Homo sapiens TIFA (TRAF-interacting protein with FHA domain-containing protein A) [Q96CG3]

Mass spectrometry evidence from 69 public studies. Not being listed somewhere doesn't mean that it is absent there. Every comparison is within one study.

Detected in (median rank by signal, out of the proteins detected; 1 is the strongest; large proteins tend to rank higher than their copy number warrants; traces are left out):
- AMO-1 cells  rank 1600 of 5300 (1 study)
- Ramos cells  rank 1900 of 5500 (2 studies, 1800 to 1900)
- skin tumor  rank 2400 of 6500 (1 study)
- NALM-6 cells  rank 2800 of 8100 (1 study)
- HMy2.C1R cells  rank 3100 of 7700 (1 study)
- Merkel cell carcinoma xenograft tumor (Homo sapiens with Mus musculus)  rank 3800 of 11000 (1 study)
- lymphoma cell lines  rank 3600 of 9100 (1 study)
- JeKo-1 cells  rank 2800 of 5500 (1 study)
- MM.1S cells  rank 3300 of 6800 (3 studies, 2700 to 4400)
- bone marrow plasma cells  rank 3300 of 5900 (1 study)
- T-ALL cells  rank 3800 of 7500 (1 study)
- MV4-11 cells  rank 3900 of 7400 (3 studies, 2600 to 6500)
- SD-1 cells  rank 3400 of 5700 (1 study)
- RKO cells  rank 4000 of 7300 (1 study)
- MDA-MB-231 cells  rank 3900 of 6600 (1 study)
- THP-1 cells  rank 3700 of 6000 (3 studies, 3700 to 3800)
- LM2 cells  rank 4200 of 7400 (1 study)
- OCI-Ly1 cells  rank 4600 of 7900 (1 study)
- colon cancer cells  rank 4100 of 6100 (1 study)
- RC-K8 cells  rank 4800 of 7800 (1 study)
- Jurkat cells  rank 4700 of 7500 (3 studies, 3300 to 6300)
- SNU-C5 cells (Homo sapiens with Escherichia coli)  rank 5200 of 9100 (1 study)
- LP-1 cells  rank 5000 of 8100 (1 study)
- SNU-C5 cells  rank 5000 of 8000 (1 study)
- HCT116 cells  rank 4800 of 7300 (8 studies, middle half 3500 to 5100)
- HUVEC  rank 4500 of 6500 (1 study)
- HT-29 cells  rank 4900 of 7500 (1 study)
- Ishikawa cells  rank 4700 of 6800 (1 study)
- SH-SY5Y cells  rank 5500 of 9400 (3 studies, 4800 to 6300)
- HEK293 cells  rank 5200 of 7900 (2 studies, 4900 to 5600)
- LPS141 cells  rank 5400 of 8200 (1 study)
- BE(2)-C cells  rank 5200 of 7400 (1 study)
- A375 cells  rank 5800 of 9000 (1 study)
- JJN-3 cells  rank 5600 of 8400 (1 study)
- HAP1 cells  rank 5700 of 8600 (3 studies, 4300 to 5800)
- OPM-2 cells  rank 5600 of 8100 (1 study)
- HEK293T cells  rank 6300 of 9800 (2 studies, 5900 to 6700)
- prostate cancer cells  rank 6700 of 9600 (1 study)

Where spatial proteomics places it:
- cytosol  HEK293 cells

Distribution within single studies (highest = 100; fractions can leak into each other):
- haematopoietic and lymphoid cancer cell lines 100, autonomic ganglia cancer cell lines 46, endometrium cancer cell lines 36, prostate cancer cell lines 35, down to biliary tract cancer cell lines 16
- HCC1569 cells 100, HCC1187 cells 100, SK-BR-3 cells 72, HCC70 cells 63, down to LCC2 cells 37
- SUM149PT cells 100, MCF7 cells 60, BT-20 cells 56, CAL-51 cells 42, down to MDA-MB-157 cells 28
- COG-LL-319h cells 100, MHH-CALL-3 cells 98, 380 cells 84, P30-OHKUBO cells 78, down to TALL-104 cells 20

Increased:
- influenza A virus infection (18 h) vs mock — human A549 cells — 1.9x (n=3)
- interferon gamma vs untreated — cultured human cardiac endothelial cells — quantified only in Cardiac IFNγ (n=3)
- 5 µM FRB44 vs untreated — patient-derived GNS166 glioma stem cells cultured as adherent neural stem cell cultures — 3.1x (n=4)
- 5 µM FRB56 vs untreated — patient-derived GNS166 glioma stem cells cultured as adherent neural stem cell cultures — 2.6x (n=4)
- day 1 vs day 0 of neuronal differentiation — H9 human embryonic stem cells differentiating into induced neurons by NGN2 induction — 3.1x (n=2)
- day 2 vs day 0 of neuronal differentiation — H9 human embryonic stem cells differentiating into induced neurons by NGN2 induction — 3.7x (n=2)
- day 4 vs day 0 of neuronal differentiation — H9 human embryonic stem cells differentiating into induced neurons by NGN2 induction — 1.7x (n=2)
- day 6 vs day 0 of neuronal differentiation — H9 human embryonic stem cells differentiating into induced neurons by NGN2 induction — 1.9x (n=2); this study has 3 more such comparisons
- day 17 of differentiation vs day 0 — human induced pluripotent stem cells differentiated into keratinocytes in culture — quantified only in Day 17 (n=5)
- stimulation (anti-CD3/CD28, IL-12, IL-18, 18 h) vs IL-2 only — IL-2 expanded human MAIT cells isolated from blood and cultured — 1.6x (n=4)
- MVA infection with cytosine arabinoside (12 h) vs mock-infected (12 h) — PMA-differentiated human THP-1 macrophages — 1.4x (n=2)
- heat-inactivated MVA (12 h) vs mock-infected (12 h) — PMA-differentiated human THP-1 macrophages — 1.4x (n=2)

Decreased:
- CR-1-31-B (10 nM, 36 h) vs DMSO — human A375 melanoma cells — quantified only in A375 DMSO (n=4)
- gefitinib (48 h) vs untreated, both with control siRNA — human A431 epidermoid carcinoma cells — 1.4x (n=3)
- gefitinib (48 h) vs untreated, both with BCL6 siRNA — human A431 epidermoid carcinoma cells — 1.3x (n=3)
- IFNγ vs untreated — human HAP1 wild-type cells — 2.3x (n=3)
- PHD2 and GSTP1 double knockout vs control — human HT29 colorectal cancer cells — 1.6x (n=3)
- CTL019 CAR-T cells (3 days) vs no CAR-T cells, non-targeting control — human JeKo-1 mantle cell lymphoma cells with CRISPR activation — 1.7x (n=3)
- compound T (48 h) vs DMSO — human LNCaP cells — quantified only in LNCaP DMSO (n=3)
- co-culture with neural progenitor cells vs spheroids alone — human MCF-7 breast cancer cells FACS-sorted from 3D spheroids — 1.5x (n=4)
- long-term estrogen-deprived (LTED) vs parental, both serum-starved and unstimulated — human MCF7 breast cancer cells — quantified only in parental 0 min (n=3)
- palbociclib (7 days) vs DMSO, serum-free medium for the last 24 h — human MDA-MB-231 breast cancer cells — 1.4x (n=3)
- compound T (48 h) vs DMSO — human PC3 cells — 2.6x (n=3)
- differentiation for 10 days vs undifferentiated, wild type — human SH-SY5Y neuroblastoma cells — 2.2x (n=3)
- SW620 vs SW480 cells — human SW620 colorectal adenocarcinoma cells vs human SW480 colorectal adenocarcinoma cells — 1.4x (n=3)

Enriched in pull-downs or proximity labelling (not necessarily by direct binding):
- ubiquitin pull-down vs empty beads — Strep-Tactin pull-downs from human HEK293T cell lysate — quantified only in ubiquitin (n=3)
- Strep-tagged ubiquitin pull-down vs empty beads — Strep-Tactin pull-downs from human HEK293T whole cell extract — quantified only in Ub wild type (n=3)